# Trf2 – TATA box-binding protein-like 1, Drosophila melanogaster

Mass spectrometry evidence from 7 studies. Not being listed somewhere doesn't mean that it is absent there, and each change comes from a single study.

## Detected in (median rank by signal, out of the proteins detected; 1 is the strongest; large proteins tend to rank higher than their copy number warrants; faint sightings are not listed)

- testis [rank 1300 of 5700 (1 study)]
- prepupa [rank 3300 of 6900 (1 study)]

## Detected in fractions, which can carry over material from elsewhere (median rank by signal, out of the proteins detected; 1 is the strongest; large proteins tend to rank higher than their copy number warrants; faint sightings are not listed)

- embryo, nucleus [rank 530 of 3600 (1 study)]
- Kc167 cells, nucleus [rank 620 of 3600 (1 study)]

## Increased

- Fl(2)d knockdown vs lacZ control knockdown, in Drosophila S2R+ cells: 2.1× (n=4)
- Virilizer knockdown vs lacZ control knockdown, in Drosophila S2R+ cells: 1.5× (n=4)

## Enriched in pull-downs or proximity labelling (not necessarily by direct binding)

- meta-loop anchor L34_A39 DNA vs control DNA pull-down, in DNA pull-downs of in vitro assembled chromatin from Drosophila melanogaster embryo extract incubated with adult head nuclear extract: 2.3× (n=3)
- hangover-GFP anti-GFP IP vs untagged control anti-GFP IP, in nuclear extracts of Drosophila S2 cells: quantified only in hangover-GFP IP (n=3)